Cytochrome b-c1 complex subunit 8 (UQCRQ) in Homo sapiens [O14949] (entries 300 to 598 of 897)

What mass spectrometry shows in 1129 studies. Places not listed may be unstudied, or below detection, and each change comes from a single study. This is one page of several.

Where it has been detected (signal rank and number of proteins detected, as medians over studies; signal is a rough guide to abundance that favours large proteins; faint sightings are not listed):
• AMO-1 cells	rank 1300 of 3900 (2 studies, 1200 to 1400)
• MCF7 and T47D cells	rank 1800 of 7400 (1 study)
• head and neck squamous cell carcinoma tumor	rank 2000 of 9200 (1 study)
• A549-ACE2 cells (Homo sapiens with Severe acute respiratory syndrome coronavirus 2)	rank 1600 of 5700 (3 studies, 1100 to 2200)
• motor cortex	rank 1200 of 3000 (1 study)
• NBL-S cells	rank 1300 of 3900 (1 study)
• U1 cells (Homo sapiens with Human immunodeficiency virus 1)	rank 1700 of 6400 (1 study)
• LX-2 cells	rank 1800 of 7300 (2 studies, 1100 to 2500)
• amygdala	rank 880 of 1700 (1 study)
• T24 cells	rank 1600 of 5700 (3 studies, 1300 to 3800)
• BE(2)-C cells	rank 1600 of 5400 (2 studies, 1200 to 2000)
• pericytes	rank 1700 of 6500 (1 study)
• A549-ACE2 cells	rank 1600 of 5700 (3 studies, 1200 to 2000)
• perirhinal cortex	rank 1500 of 4900 (1 study)
• MM6 cells	rank 1700 of 5900 (1 study)
• cerebral organoids	rank 1600 of 5400 (5 studies, 1300 to 3800)
• dermis	rank 1100 of 2500 (2 studies, 580 to 1600)
• thrombus	rank 1000 of 2300 (1 study)
• HFF-1 cells (Homo sapiens with Human betaherpesvirus 5)	rank 1600 of 5100 (1 study)
• proximal tubular epithelial cells	rank 1700 of 6400 (1 study)
• cardiac endothelial cells	rank 2000 of 8400 (1 study)
• adipocytes	rank 1300 of 3700 (2 studies, 1000 to 1600)
• dermal lymphatic endothelial cells	rank 1500 of 4600 (1 study)
• OE33 cells	rank 1500 of 4600 (2 studies, 1400 to 1600)
• EGI-1 cells	rank 1700 of 5800 (1 study)
• RS4;11 cells	rank 1700 of 5800 (1 study)
• neutrophils	rank 1400 of 3800 (2 studies, 1200 to 1500)
• Ishikawa cells	rank 1800 of 6800 (1 study)
• OMM2.3 cells	rank 1300 of 3300 (1 study)
• bone marrow plasma cells	rank 1600 of 4900 (2 studies, 700 to 2400)
• MM.1S cells	rank 1700 of 5600 (6 studies, 1200 to 4100)
• H4 neuroglioma cells	rank 1300 of 3500 (1 study)
• urothelial tumor cells	rank 1400 of 3700 (1 study)
• iPSC-derived neural cells	rank 2000 of 8300 (1 study)
• Huh7 cells	rank 1900 of 7400 (9 studies, middle half 760 to 2500)
• HEK293T cells	rank 1700 of 5600 (33 studies, middle half 1300 to 2600)
• Huh7 xenograft tumor (Homo sapiens with Mus musculus)	rank 1500 of 4400 (1 study)
• induced pluripotent stem cells	rank 1900 of 7500 (16 studies, middle half 1600 to 2400)
• colon submucosa/wall	rank 1200 of 3000 (1 study)
• A549 cells	rank 1800 of 6300 (26 studies, middle half 1000 to 2600)
• acute myeloid leukemia cells	rank 1500 of 4300 (1 study)
• gingival fibroblasts (Homo sapiens with Human alphaherpesvirus 1)	rank 1600 of 5200 (1 study)
• intracellular in epithelial cells (Pseudomonas aeruginosa with Homo sapiens)	rank 1500 of 4200 (1 study)
• HFE145 cells	rank 1100 of 2400 (1 study)
• pancreatic cancer cells	rank 1800 of 6300 (3 studies, 920 to 3300)
• KYSE-270 cells	rank 2100 of 8300 (1 study)
• air-liquid interface bronchial epithelial cultures (Homo sapiens with Rhinovirus C)	rank 990 of 1900 (1 study)
• T-REx-293 cells	rank 1900 of 7100 (2 studies, 1300 to 2500)
• OKF6/TERT1 cells	rank 1500 of 4100 (1 study)
• SNU-C5 cells (Homo sapiens with Escherichia coli)	rank 2200 of 9100 (1 study)
• QH cells	rank 1400 of 3500 (1 study)
• SH-SY5Y cells	rank 2000 of 7500 (11 studies, middle half 1500 to 3300)
• platelets	rank 1400 of 3500 (5 studies, 980 to 1900)
• NB4 cells	rank 1600 of 4900 (2 studies, 1100 to 2100)
• IMR-90 cells	rank 2000 of 7500 (1 study)
• iPSC-derived dopaminergic neurons	rank 2200 of 8800 (1 study)
• SW620 cells	rank 1900 of 6700 (4 studies, 1600 to 2400)
• SKOV3-IP1 cells	rank 1800 of 6300 (1 study)
• PL-21 cells	rank 1800 of 5700 (1 study)
• RPE1 cells	rank 1600 of 4600 (3 studies, 1300 to 2000)
• bile duct	rank 1600 of 4600 (1 study)
• SNU-C5 cells	rank 2100 of 8000 (1 study)
• cortical organoids	rank 1700 of 5500 (2 studies, 1500 to 2000)
• pancreatic duct-like organoids	rank 1700 of 5200 (2 studies, 1100 to 2300)
• hepatic stellate cells	rank 1900 of 6400 (1 study)
• T cells	rank 1500 of 4000 (5 studies, 520 to 2000)
• Jurkat cells	rank 1900 of 6500 (9 studies, middle half 1600 to 2200)
• SW1710 cells	rank 1200 of 2500 (1 study)
• neuroblastoma cells	rank 1500 of 3800 (1 study)
• Panc-1 cells	rank 2000 of 7200 (4 studies, 1400 to 3000)
• HaCaT cells	rank 1700 of 4900 (6 studies, 170 to 3400)
• HMy2.C1R cells	rank 2100 of 7700 (1 study)
• memory T cells	rank 1800 of 5500 (1 study)
• LS1034 cells	rank 2100 of 7900 (1 study)
• HL-60 cells	rank 1800 of 5500 (2 studies, 990 to 2600)
• SU.86.86 cells	rank 2100 of 7900 (1 study)
• astrocytes	rank 1500 of 4000 (3 studies, 1200 to 2500)
• AC16 cells	rank 1900 of 6500 (2 studies, 1900 to 2000)
• naive T cells	rank 1800 of 5400 (1 study)
• RKO cells	rank 1900 of 6100 (6 studies, 1600 to 2900)
• gastric tumor tissue	rank 940 of 1500 (1 study)
• Huh7 cells (Homo sapiens with SARS coronavirus)	rank 2000 of 6500 (1 study)
• melanoma tumor	rank 1300 of 2700 (1 study)
• A549 cells (Homo sapiens with Severe acute respiratory syndrome coronavirus 2)	rank 1600 of 4500 (3 studies, 720 to 2500)
• NLF cells	rank 1500 of 3600 (1 study)
• OCI-AML3 cells	rank 1700 of 5100 (2 studies, 1300 to 2200)
• Caco-2 cells (Homo sapiens with Severe acute respiratory syndrome coronavirus 2)	rank 1800 of 5200 (3 studies, 1500 to 2500)
• BT40 cells	rank 1700 of 4600 (1 study)
• bone marrow mesenchymal stromal cells	rank 1700 of 4800 (2 studies, 1400 to 2000)
• dermal fibroblasts	rank 1800 of 5700 (9 studies, middle half 1400 to 2500)
• colorectal adenoma	rank 1800 of 5200 (2 studies)
• SF188 cells	rank 1300 of 2800 (1 study)
• DLD-1 cells	rank 1700 of 4600 (7 studies, 1100 to 2300)
• HGEK-16 gingival keratinocytes (Homo sapiens with Aggregatibacter aphrophilus)	rank 1400 of 3300 (1 study)
• pluripotent stem cell-derived neurons	rank 1600 of 4100 (1 study)
• ventricular zone	rank 1300 of 2600 (1 study)
• synovial fibroblasts	rank 1900 of 6000 (1 study)
• PC-3 cells	rank 2100 of 6900 (7 studies, 340 to 3200)
• fibroblasts	rank 1700 of 4700 (3 studies, 1300 to 2300)
• A-498 cells	rank 2100 of 7400 (1 study)
• blood	rank 1500 of 3400 (1 study)
• umbilical vein endothelial cells	rank 1900 of 5600 (4 studies, 1600 to 2500)
• NCI-H23 cells	rank 2000 of 6100 (2 studies, 1800 to 2100)
• induced regulatory T cells	rank 1500 of 3500 (1 study)
• urinary bladder	rank 1700 of 4600 (1 study)
• JHOC-5 cells	rank 2100 of 6900 (2 studies, 1700 to 2400)
• LUHMES cells	rank 1700 of 4700 (2 studies, 1600 to 1900)
• prostate	rank 1300 of 2500 (3 studies, 860 to 1400)
• CD34+ bone marrow cells	rank 1600 of 4100 (1 study)
• pancreatic stroma	rank 1100 of 2000 (1 study)
• hematopoietic stem cells	rank 1500 of 3500 (1 study)
• ovarian tumor	rank 2200 of 7300 (3 studies, 650 to 2200)
• Capan-2 cells	rank 1500 of 3700 (2 studies, 1200 to 1900)
• peripheral blood leukocytes	rank 1600 of 4100 (1 study)
• intermediate monocytes	rank 1600 of 4100 (1 study)
• brain microvascular endothelial cells	rank 1800 of 4900 (5 studies, 1600 to 2100)
• HEK293A cells	rank 1700 of 4400 (1 study)
• gastric tumor tissue immune cells	rank 1000 of 1600 (1 study)
• bronchial epithelial cells	rank 1700 of 4600 (2 studies, 1400 to 2000)
• BT-20 cells	rank 2000 of 6000 (2 studies, 580 to 3400)
• HGEK-16 gingival keratinocytes (Homo sapiens with Aggregatibacter aphrophilus with Aggregatibacter actinomycetemcomitans)	rank 1500 of 3300 (1 study)
• MelJuSo cells	rank 1800 of 5000 (2 studies, 1600 to 2100)
• glioblastoma stem cells	rank 1400 of 2900 (2 studies, 1200 to 1600)
• exocrine pancreas parenchyma	rank 1300 of 2500 (1 study)
• GAMG cells	rank 2200 of 7400 (1 study)
• keratinocytes	rank 1700 of 4100 (6 studies, 1200 to 2400)
• HPAF-II cells	rank 1400 of 2700 (3 studies, 270 to 1900)
• HUVEC-CS cells	rank 2000 of 5900 (1 study)
• HepAD38 cells	rank 1700 of 4400 (1 study)
• Ewing sarcoma cells	rank 2200 of 7300 (1 study)
• PeTa cells	rank 1600 of 3700 (1 study)
• LNCaP-abl cells	rank 1100 of 1900 (1 study)
• skin fibroblasts	rank 1800 of 4500 (6 studies, 1000 to 2600)
• HBLAK cells	rank 1300 of 2400 (1 study)
• monocyte-derived dendritic cells	rank 1200 of 2100 (1 study)
• olfactory bulb	rank 1500 of 3300 (1 study)
• mature monocyte-derived dendritic cells	rank 1600 of 3800 (1 study)
• N/TERT keratinocytes	rank 1800 of 4700 (1 study)
• aortic endothelial cells	rank 2100 of 6100 (2 studies, 1800 to 2400)
• HCT116 cells	rank 2000 of 5400 (29 studies, middle half 1500 to 2400)
• SUM159PT cells	rank 2000 of 5500 (3 studies, 480 to 2100)
• U937 cells	rank 2000 of 5400 (6 studies, 370 to 2300)
• thyroid gland	rank 1700 of 4100 (2 studies, 1200 to 2300)
• trophectoderm-like cells	rank 2500 of 8600 (1 study)
• KM12 cells	rank 2000 of 5500 (2 studies, 1500 to 2500)
• 1321N1 cells	rank 2800 of 11000 (1 study)
• placenta barrier model	rank 2300 of 7000 (1 study)
• AGS cells	rank 2000 of 5300 (3 studies, 1600 to 2400)
• brainstem organoids	rank 1500 of 3000 (1 study)
• BPH1 cells	rank 1100 of 1600 (1 study)
• Ewing sarcoma xenograft tumors (Homo sapiens with Mus musculus)	rank 2000 of 5600 (1 study)
• SK-N-BE(2) cells	rank 2000 of 5600 (1 study)
• CaOV3 cells	rank 1900 of 5000 (1 study)
• MIA PaCa-2 cells	rank 2100 of 5600 (10 studies, middle half 1500 to 2600)
• HGEK-16 gingival keratinocytes	rank 1500 of 3100 (1 study)
• SK-N-BE(2) cells (Homo sapiens with Human alphaherpesvirus 3)	rank 2000 of 5600 (1 study)
• PNT1A cells	rank 2000 of 5300 (1 study)
• lung	rank 2100 of 5800 (5 studies, 790 to 3300)
• KMS-34 cells	rank 1900 of 4700 (1 study)
• AML blasts	rank 2100 of 5800 (2 studies, 1600 to 2500)
• CD8+ T cells	rank 1500 of 2900 (1 study)
• Panc 10.05 cells	rank 2000 of 5500 (1 study)
• NUGC cells	rank 1300 of 2200 (1 study)
• MDA-MB-231 cells	rank 1900 of 4800 (24 studies, middle half 1400 to 2300)
• podocytes	rank 1400 of 2400 (1 study)
• OVCAR-8 cells	rank 2200 of 6300 (2 studies, 880 to 3600)
• MUTZ-3 cells	rank 1800 of 4200 (1 study)
• metastatic tumor	rank 1300 of 2100 (1 study)
• HGEK-16 gingival keratinocytes (Homo sapiens with Aggregatibacter actinomycetemcomitans)	rank 1600 of 3300 (1 study)
• HMC3 cells	rank 2500 of 8100 (2 studies, 1100 to 3900)
• IMR-32 cells	rank 1600 of 3200 (1 study)
• cholangiocytes	rank 2400 of 7500 (1 study)
• monocytes	rank 1500 of 3000 (3 studies, 910 to 1700)
• A673 cells	rank 2200 of 5900 (2 studies, 1600 to 2700)
• A549 cells (Homo sapiens with Human adenovirus C serotype 5)	rank 2100 of 5600 (1 study)
• activated CD4+ T cells	rank 1700 of 3400 (1 study)
• SupT1 cells	rank 1400 of 2300 (1 study)
• pancreatic tumor epithelium	rank 1600 of 3200 (1 study)
• intestine	rank 1400 of 2400 (2 studies, 1300 to 1500)
• A375 cells	rank 2200 of 6100 (11 studies, middle half 1500 to 2500)
• urothelial tumoroids	rank 1700 of 3800 (1 study)
• iPSC-derived astrocytes (Homo sapiens with JC polyomavirus)	rank 2500 of 7600 (1 study)
• synovial membrane	rank 2400 of 7000 (1 study)
• JJN-3 cells	rank 2600 of 8400 (1 study)
• OE19 cells	rank 1600 of 3200 (1 study)
• foreskin fibroblasts	rank 1600 of 3000 (3 studies, 880 to 4100)
• iPSC-derived astrocytes	rank 2400 of 6800 (4 studies, 1300 to 2800)
• IGROV1 cells	rank 2100 of 5200 (1 study)
• sonicate fluid	rank 1500 of 2700 (1 study)
• skin	rank 2000 of 4700 (3 studies, 1900 to 2200)
• OVSAHO cells	rank 2000 of 5000 (1 study)
• MKL-1 cells (Homo sapiens with Merkel cell polyomavirus)	rank 1800 of 3900 (1 study)
• tear fluid	rank 1200 of 1800 (1 study)
• kidney organoids	rank 1800 of 3800 (2 studies, 1400 to 2300)
• mature monocyte-derived dendritic cells (Homo sapiens with human herpesvirus 1)	rank 1800 of 3800 (1 study)
• dermal microvascular endothelial cells	rank 2400 of 6700 (2 studies, 1300 to 3500)
• MEL202 R625G-DEG cells	rank 2600 of 7900 (1 study)
• ERα-CALUX cells	rank 2000 of 4700 (1 study)
• C3A cells	rank 1700 of 3400 (1 study)
• GSC456 glioblastoma stem cells	rank 2500 of 7000 (1 study)
• 293T cells (Homo sapiens with Severe acute respiratory syndrome coronavirus 2)	rank 2600 of 7600 (1 study)
• LN-229 cells	rank 1600 of 2900 (1 study)
• monocyte-derived mature dendritic cells	rank 1900 of 3900 (1 study)
• breast	rank 2400 of 6600 (2 studies, 2100 to 2800)
• colon mucosa	rank 1800 of 3700 (4 studies, 1300 to 2800)
• NCI-H1650 cells	rank 1700 of 3300 (1 study)
• myoblasts (Homo sapiens with Zika virus)	rank 1700 of 3300 (1 study)
• HPNE cells	rank 2100 of 4900 (1 study)
• cancer-associated fibroblasts	rank 2500 of 6700 (2 studies, 2100 to 2900)
• Kasumi-1 cells	rank 2200 of 5200 (2 studies, 1500 to 2900)
• HK-2 cells (Homo sapiens with Severe acute respiratory syndrome coronavirus 2)	rank 2000 of 4300 (1 study)
• bone marrow mesenchymal stem cells	rank 2300 of 5500 (2 studies, 1600 to 3000)
• monocyte-derived mature dendritic cells (Homo sapiens with Human alphaherpesvirus 2)	rank 1900 of 3900 (1 study)
• 293T cells	rank 2200 of 5400 (2 studies, 1900 to 2500)
• testis	rank 2300 of 5700 (1 study)
• Purkinje cells	rank 1800 of 3400 (1 study)
• SK-N-SH cells (Homo sapiens with Severe acute respiratory syndrome coronavirus 2)	rank 2100 of 4600 (1 study)
• HFF-1 cells (Homo sapiens with Monkeypox virus)	rank 1700 of 3000 (1 study)
• H4 cells	rank 2200 of 5100 (1 study)
• SK-MEL-239 cells	rank 2100 of 4700 (1 study)
• LS180 cells	rank 3200 of 11000 (1 study)
• MDA-MB-468 cells	rank 2500 of 6700 (3 studies, 1500 to 2500)
• Hep3B2.1-7 cells	rank 2500 of 6600 (1 study)
• pancreatic β-like cell spheroids	rank 1500 of 2400 (1 study)
• Expi293F cells	rank 1800 of 3400 (1 study)
• SNU-387 cells	rank 2500 of 6300 (2 studies, 1600 to 3400)
• embryonic stem cells	rank 2600 of 7100 (6 studies, 840 to 5600)
• DU145 cells	rank 2500 of 6200 (2 studies, 2200 to 2800)
• Huh7 cells (Homo sapiens with Severe acute respiratory syndrome coronavirus 2)	rank 2400 of 5900 (2 studies, 2300 to 2600)
• granulosa cells	rank 2000 of 4000 (4 studies, 500 to 3200)
• iPSC-derived cardiomyocyte differentiation culture	rank 2100 of 4400 (1 study)
• monocyte-derived mature dendritic cells (Homo sapiens with Human alphaherpesvirus 1)	rank 2000 of 3900 (1 study)
• cultured cancer cells	rank 2900 of 8300 (1 study)
• UM-UC-3 cells	rank 2100 of 4100 (2 studies, 1600 to 2500)
• coronary artery endothelial cells	rank 2000 of 3900 (2 studies, 1700 to 2400)
• K562 cells	rank 2500 of 6200 (15 studies, middle half 1600 to 2900)
• H9 embryonic stem cells	rank 2200 of 4600 (1 study)
• KGN cells	rank 2100 of 4100 (3 studies, 1400 to 2500)
• KM12L4a cells	rank 2400 of 5600 (1 study)
• Mono-Mac-6 cells	rank 2500 of 6000 (1 study)
• HT-1080 cells	rank 2300 of 5000 (5 studies, 890 to 4000)
• SK-OV-3 cells	rank 2300 of 4900 (2 studies, 2000 to 2500)
• cardiac fibroblasts	rank 2000 of 3900 (1 study)
• NIH:OVCAR-3 cells	rank 2300 of 4900 (1 study)
• articular chondrocytes	rank 2800 of 7200 (1 study)
• skin mast cells	rank 1800 of 2900 (1 study)
• WaGa cells (Homo sapiens with Merkel cell polyomavirus)	rank 2100 of 4200 (1 study)
• kidney tubular epithelial cells	rank 3100 of 9200 (1 study)
• iPS cells	rank 2200 of 4300 (3 studies, 890 to 2800)
• femoral artery	rank 2000 of 3600 (1 study)
• endothelial cells	rank 2200 of 4300 (1 study)
• iPSC-derived cortical neurons	rank 2400 of 5500 (2 studies, 1600 to 3200)
• cancer cell lines	rank 2700 of 6900 (2 studies, 2600 to 2900)
• CD4+CCR6+ T cells	rank 2300 of 5000 (1 study)
• myoblasts	rank 1900 of 3400 (1 study)
• neural stem cells	rank 3000 of 8400 (2 studies, 2900 to 3100)
• internal thoracic artery endothelial cells	rank 1800 of 3000 (1 study)
• SNU-423 cells	rank 2700 of 6600 (1 study)
• nasal mucosa	rank 2100 of 4000 (1 study)
• BeWo b30 cells	rank 2100 of 4000 (1 study)
• placenta	rank 1700 of 2500 (1 study)
• peripheral blood mononuclear cells	rank 2700 of 6300 (3 studies, 1100 to 3200)
• aortic valve	rank 2100 of 3800 (1 study)
• HPAC cells	rank 2600 of 6100 (1 study)
• lung tumor	rank 2000 of 3500 (3 studies, 1400 to 2100)
• adipose tissue mast cells	rank 1900 of 3000 (1 study)
• C-28/I2 cells	rank 2100 of 3800 (1 study)
• mesenchymal stem cells	rank 2400 of 4800 (4 studies, 1000 to 4300)
• RCC4 cells	rank 2700 of 6300 (1 study)
• UPMM3 cells	rank 2000 of 3200 (1 study)
• metastatic pancreatic ductal adenocarcinoma tumor	rank 2900 of 7000 (1 study)
• dorsolateral prefrontal cortex	rank 1800 of 2800 (1 study)
• K029A cells	rank 2800 of 6600 (1 study)
• iris	rank 1800 of 2800 (1 study)
• H1944 cells	rank 1800 of 2700 (1 study)
• lung microvascular endothelial cells	rank 2400 of 4600 (1 study)
• paraganglioma	rank 2100 of 3500 (1 study)
• ES-2 cells	rank 2500 of 4800 (1 study)
• AC16 cells (Homo sapiens with Severe acute respiratory syndrome coronavirus 2)	rank 2400 of 4400 (1 study)
• SU-DIPGXIII cells	rank 1800 of 2600 (1 study)
• SK-N-SH cells (Homo sapiens with West Nile virus)	rank 2000 of 3200 (1 study)
• endometrium	rank 2300 of 4000 (1 study)
• 3D bone model	rank 2100 of 3300 (1 study)
• HCCLM3 cells	rank 2800 of 5800 (1 study)
• KCNR cells	rank 3400 of 8700 (1 study)
• GP2d cells	rank 2900 of 6200 (1 study)
• RPTEC/TERT1 cells	rank 2100 of 3300 (2 studies, 1800 to 2400)
• pancreatic stellate cells	rank 2400 of 4200 (1 study)
• carotid atherosclerotic plaque	rank 2400 of 4400 (1 study)
• skin-derived mast cells	rank 2300 of 4100 (1 study)
• SK-N-SH cells	rank 2100 of 3300 (1 study)
• HEK293 Flp-In cells	rank 3400 of 8400 (1 study)
• SK-N-SH cells (Homo sapiens with Japanese encephalitis virus)	rank 2100 of 3200 (1 study)
• ARPE-19 cells	rank 3300 of 8300 (1 study)
• TEX cells	rank 3100 of 6800 (1 study)
• blood neutrophils	rank 2400 of 4200 (4 studies, 2400 to 2500)
• KBM-7 cells	rank 3200 of 7500 (1 study)
• frontal lobe	rank 2000 of 3000 (1 study)
• osteosarcoma cells	rank 3200 of 7100 (1 study)